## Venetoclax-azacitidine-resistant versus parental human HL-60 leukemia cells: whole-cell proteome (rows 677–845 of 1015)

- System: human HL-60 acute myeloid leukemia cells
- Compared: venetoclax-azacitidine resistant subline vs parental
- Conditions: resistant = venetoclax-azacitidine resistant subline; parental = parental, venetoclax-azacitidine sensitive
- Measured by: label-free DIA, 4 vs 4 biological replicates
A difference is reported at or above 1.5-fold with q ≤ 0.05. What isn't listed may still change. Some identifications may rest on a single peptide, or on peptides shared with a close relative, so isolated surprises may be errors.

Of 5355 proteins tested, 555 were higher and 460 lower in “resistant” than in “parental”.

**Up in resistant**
gene	protein_name	fold_change	same_direction_in
SGPP1	Sphingosine-1-phosphate phosphatase 1	1.8×	4/4
SGO2	Shugoshin 2	1.8×	4/4
TSPAN14	Tetraspanin-14	1.8×	4/4
AGK	Acylglycerol kinase, mitochondrial	1.8×	4/4
L2HGDH	L-2-hydroxyglutarate dehydrogenase, mitochondrial	1.8×	4/4
TMSB4X	Thymosin beta-4	1.7×	4/4
HSDL2	Hydroxysteroid dehydrogenase-like protein 2	1.7×	4/4
NDUFV3	NADH dehydrogenase [ubiquinone] flavoprotein 3, mitochondrial	1.7×	4/4
AHCYL2	Adenosylhomocysteinase 3	1.7×	4/4
ANKRD13A	Ankyrin repeat domain-containing protein 13A	1.7×	4/4
PSTPIP2	Proline-serine-threonine phosphatase-interacting protein 2	1.7×	4/4
ERGIC1	Endoplasmic reticulum-Golgi intermediate compartment protein 1	1.7×	4/4
TOR2A	Torsin-2A	1.7×	4/4
NDUFAF2	NADH dehydrogenase [ubiquinone] 1 alpha subcomplex assembly factor 2	1.7×	4/4
LMNB1	Lamin-B1	1.7×	4/4
ERLIN2	Erlin-2	1.7×	4/4
RIN3	Ras and Rab interactor 3	1.7×	4/4
CPD	Carboxypeptidase D	1.7×	4/4
SEC23A	Protein transport protein Sec23A	1.7×	4/4
PSME2	Proteasome activator complex subunit 2	1.7×	4/4
METTL17	Ribosome assembly protein METTL17, mitochondrial	1.7×	4/4
PRAME	Melanoma antigen preferentially expressed in tumors	1.7×	4/4
LYN	Tyrosine-protein kinase Lyn	1.7×	4/4
ZFPL1	Zinc finger protein-like 1	1.7×	4/4
VDAC1	Non-selective voltage-gated ion channel VDAC1	1.7×	4/4
TGOLN2	Trans-Golgi network integral membrane protein 2	1.7×	4/4
ERP29	Endoplasmic reticulum resident protein 29	1.7×	4/4
NADSYN1	Glutamine-dependent NAD(+) synthetase	1.7×	4/4
ATOX1	Copper transport protein ATOX1	1.7×	4/4
NEU1	Sialidase-1	1.7×	4/4
PTPRF	Receptor-type tyrosine-protein phosphatase F	1.7×	4/4
PRKAR2A	cAMP-dependent protein kinase type II-alpha regulatory subunit	1.7×	4/4
SLC25A13	Electrogenic aspartate/glutamate antiporter SLC25A13, mitochondrial	1.7×	4/4
ACAT1	Acetyl-CoA acetyltransferase, mitochondrial	1.7×	4/4
RNASET2	Ribonuclease T2	1.7×	4/4
FAM98C	Protein FAM98C	1.7×	4/4
STK17B	Serine/threonine-protein kinase 17B	1.7×	4/4
DHRS1	Dehydrogenase/reductase SDR family member 1	1.7×	4/4
RIPK1	Receptor-interacting serine/threonine-protein kinase 1	1.7×	4/4
TKT	Transketolase	1.7×	4/4
RBMXL1	RNA binding motif protein, X-linked-like-1	1.7×	4/4
ETFB	Electron transfer flavoprotein subunit beta	1.7×	4/4
MRPS25	Small ribosomal subunit protein mS25	1.7×	4/4
GCAT	2-amino-3-ketobutyrate coenzyme A ligase, mitochondrial	1.7×	4/4
VPS16	Vacuolar protein sorting-associated protein 16 homolog	1.7×	3/3
PLBD2	Putative phospholipase B-like 2	1.7×	4/4
AP1S2	AP-1 complex subunit sigma-2	1.7×	4/4
COQ8B	Atypical kinase COQ8B, mitochondrial	1.7×	4/4
HSPA9	Stress-70 protein, mitochondrial	1.7×	4/4
COPG2	Coatomer subunit gamma-2	1.7×	4/4
CCS	Copper chaperone for superoxide dismutase	1.7×	4/4
TM9SF1	Transmembrane 9 superfamily member 1	1.7×	4/4
CCDC25	Coiled-coil domain-containing protein 25	1.7×	4/4
GPX4	Phospholipid hydroperoxide glutathione peroxidase GPX4	1.7×	4/4
SLC35F6	Solute carrier family 35 member F6	1.7×	4/4
DAP	Death-associated protein 1	1.7×	4/4
CBR3	Carbonyl reductase [NADPH] 3	1.7×	4/4
KGD4	Alpha-ketoglutarate dehydrogenase component 4	1.7×	4/4
MTCH2	Mitochondrial carrier homolog 2	1.7×	4/4
MAN2A1	Alpha-mannosidase 2	1.7×	4/4
ACSM3	Acyl-coenzyme A synthetase ACSM3, mitochondrial	1.7×	4/4
APOBR	Apolipoprotein B receptor	1.7×	4/4
HADHB	Trifunctional enzyme subunit beta, mitochondrial	1.7×	4/4
TMSB4Y	Thymosin beta-4, Y-chromosomal	1.7×	4/4
PDHB	Pyruvate dehydrogenase E1 component subunit beta, mitochondrial	1.6×	4/4
LRP1	Prolow-density lipoprotein receptor-related protein 1	1.6×	4/4
TEX30	Testis-expressed protein 30	1.6×	4/4
TMED1	Transmembrane emp24 domain-containing protein 1	1.6×	4/4
NANS	N-acetylneuraminate-9-phosphate synthase	1.6×	4/4
AP2A1	AP-2 complex subunit alpha-1	1.6×	4/4
FAAP100	Fanconi anemia core complex-associated protein 100	1.6×	4/4
HYOU1	Hypoxia up-regulated protein 1	1.6×	4/4
MAN2B1	Lysosomal alpha-mannosidase	1.6×	4/4
HSPA4	Heat shock 70 kDa protein 4	1.6×	4/4
ACTR1B	Beta-centractin	1.6×	4/4
LAMP1	Lysosome-associated membrane glycoprotein 1	1.6×	4/4
GPR89A/GPR89B	Golgi pH regulator A	1.6×	4/4
PDE6D	Retinal rod rhodopsin-sensitive cGMP 3',5'-cyclic phosphodiesterase subunit delta	1.6×	4/4
CNNM4	Metal transporter CNNM4	1.6×	4/4
STRN4	Striatin-4	1.6×	4/4
AP3M1	AP-3 complex subunit mu-1	1.6×	4/4
APEH	Acylamino-acid-releasing enzyme	1.6×	4/4
PBXIP1	Pre-B-cell leukemia transcription factor-interacting protein 1	1.6×	4/4
NDUFS1	NADH-ubiquinone oxidoreductase 75 kDa subunit, mitochondrial	1.6×	4/4
WDR55	WD repeat-containing protein 55	1.6×	4/4

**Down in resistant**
gene	protein	fold_change	same_direction_in
TRIM11	E3 ubiquitin-protein ligase TRIM11	1.7×	4/4
TADA3	Transcriptional adapter 3	1.7×	4/4
GABARAPL2	Gamma-aminobutyric acid receptor-associated protein-like 2	1.7×	4/4
SLC16A1	Monocarboxylate transporter 1	1.7×	4/4
CBS	Cystathionine beta-synthase	1.7×	4/4
JADE1	Protein Jade-1	1.7×	4/4
HNRNPM	Heterogeneous nuclear ribonucleoprotein M	1.7×	4/4
WARS1	Tryptophan--tRNA ligase, cytoplasmic	1.7×	4/4
IRF2BP2	Interferon regulatory factor 2-binding protein 2	1.7×	4/4
NMRAL1	NmrA-like family domain-containing protein 1	1.7×	4/4
GON4L/YY1AP1	GON-4-like protein	1.7×	4/4
ZWILCH	Protein zwilch homolog	1.7×	4/4
USP11	Ubiquitin carboxyl-terminal hydrolase 11	1.7×	4/4
LGALS8	Galectin-8	1.6×	4/4
USP14	Ubiquitin carboxyl-terminal hydrolase 14	1.6×	4/4
ZFAND6	AN1-type zinc finger protein 6	1.6×	4/4
ATXN2L	Ataxin-2-like protein	1.6×	4/4
GATAD2B	Transcriptional repressor p66-beta	1.6×	4/4
ZNF24	Zinc finger protein 24	1.6×	4/4
DTL	Denticleless protein homolog	1.6×	4/4
LRIF1	Ligand-dependent nuclear receptor-interacting factor 1	1.6×	4/4
ADSS2	Adenylosuccinate synthetase isozyme 2	1.6×	4/4
MBD2	Methyl-CpG-binding domain protein 2	1.6×	4/4
ICMT	Protein-S-isoprenylcysteine O-methyltransferase	1.6×	4/4
CTNNBL1	Beta-catenin-like protein 1	1.6×	4/4
ALG1	Chitobiosyldiphosphodolichol beta-mannosyltransferase	1.6×	4/4
PGP	Glycerol-3-phosphate phosphatase	1.6×	4/4
TADA1	Transcriptional adapter 1	1.6×	3/3
BUB1B	Mitotic checkpoint serine/threonine-protein kinase BUB1 beta	1.6×	4/4
PRCC	Proline-rich protein PRCC	1.6×	4/4
SF1	Splicing factor 1	1.6×	4/4
GTSE1	G2 and S phase-expressed protein 1	1.6×	4/4
ESRRA	Steroid hormone receptor ERR1	1.6×	3/3
MARF1	Meiosis regulator and mRNA stability factor 1	1.6×	3/3
SUDS3	Sin3 histone deacetylase corepressor complex component SDS3	1.6×	4/4
DDX19A	ATP-dependent RNA helicase DDX19A	1.6×	4/4
COPRS	Coordinator of PRMT5 and differentiation stimulator	1.6×	4/4
YTHDF2	YTH domain-containing family protein 2	1.6×	4/4
WAS	Actin nucleation-promoting factor WAS	1.6×	4/4
SLAIN1	SLAIN motif-containing protein 1	1.6×	4/4
SFPQ	Splicing factor, proline- and glutamine-rich	1.6×	4/4
CUL4B	Cullin-4B	1.6×	4/4
LIMD1	LIM domain-containing protein 1	1.6×	4/4
SCD	Stearoyl-CoA desaturase	1.6×	4/4
RNF138	E3 ubiquitin-protein ligase RNF138	1.6×	4/4
EGLN1	Egl nine homolog 1	1.6×	4/4
YRDC	Threonylcarbamoyl-AMP synthase	1.6×	4/4
FHOD1	FH1/FH2 domain-containing protein 1	1.6×	4/4
DHODH	Dihydroorotate dehydrogenase (quinone), mitochondrial	1.6×	4/4
DCP1A	mRNA-decapping enzyme 1A	1.6×	4/4
NPM3	Nucleoplasmin-3	1.6×	4/4
NAT14	Probable N-acetyltransferase 14	1.6×	4/4
RBM41	RNA-binding protein 41	1.6×	4/4
SNX17	Sorting nexin-17	1.6×	4/4
WBP4	WW domain-binding protein 4	1.6×	4/4
STX6	Syntaxin-6	1.6×	4/4
SLC29A1	Equilibrative nucleoside transporter 1	1.6×	4/4
LANCL1	Glutathione S-transferase LANCL1	1.6×	4/4
TAF6L	TAF6-like RNA polymerase II p300/CBP-associated factor-associated factor 65 kDa subunit 6L	1.6×	4/4
ING5	Inhibitor of growth protein 5	1.6×	4/4
TMEM33	Transmembrane protein 33	1.6×	4/4
CASP2	Caspase-2	1.6×	4/4
NFATC2IP	NFATC2-interacting protein	1.6×	4/4
SDAD1	Protein SDA1 homolog	1.6×	4/4
LPXN	Leupaxin	1.6×	4/4
Q6ZSR9	Uncharacterized protein FLJ45252	1.6×	4/4
WNK1	Serine/threonine-protein kinase WNK1	1.6×	4/4
DCTPP1	dCTP pyrophosphatase 1	1.6×	4/4
ZNHIT3	Zinc finger HIT domain-containing protein 3	1.6×	4/4
KPNA6	Importin subunit alpha-7	1.6×	4/4
TIMM17A	Mitochondrial import inner membrane translocase subunit Tim17-A	1.6×	4/4
DESI1	Desumoylating isopeptidase 1	1.6×	4/4
LYAR	Cell growth-regulating nucleolar protein	1.6×	4/4
RAPGEF6	Rap guanine nucleotide exchange factor 6	1.6×	3/3
ARPP19	cAMP-regulated phosphoprotein 19	1.6×	4/4
NFKBIE	NF-kappa-B inhibitor epsilon	1.6×	4/4
NTPCR	Cancer-related nucleoside-triphosphatase	1.6×	4/4
USP42	Ubiquitin carboxyl-terminal hydrolase 42	1.6×	3/3
USP13	Ubiquitin carboxyl-terminal hydrolase 13	1.6×	4/4
SLC43A1	Large neutral amino acids transporter small subunit 3	1.6×	4/4
SSNA1	Microtubule nucleation factor SSNA1	1.6×	4/4
PSIP1	PC4 and SFRS1-interacting protein	1.6×	4/4
RBM10	RNA-binding protein 10	1.6×	4/4
RAD18	E3 ubiquitin-protein ligase RAD18	1.6×	4/4